RHTO_04589 Peptide-methionine (R)-S-oxide reductase in Rhodotorula toruloides

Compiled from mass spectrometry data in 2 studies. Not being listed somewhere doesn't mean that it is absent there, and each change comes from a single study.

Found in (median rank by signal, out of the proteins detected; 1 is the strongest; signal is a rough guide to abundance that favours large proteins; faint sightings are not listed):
- cultured cells	rank 860 of 2600 (2 studies, 760 to 960)

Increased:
- 120 h stationary phase vs 48 h exponential phase — Rhodotorula toruloides cells grown on xylose in batch bioreactors — 1.9x (n=3)
- 168 h late stationary phase vs 48 h exponential phase — Rhodotorula toruloides cells grown on xylose in batch bioreactors — 1.9x (n=3)
- adapted strain with 20 mmol/L H2O2 (171 h) vs parental strain without H2O2 (168 h), both in late stationary phase — Rhodotorula toruloides cells grown on xylose in batch bioreactors — 1.6x (n=3)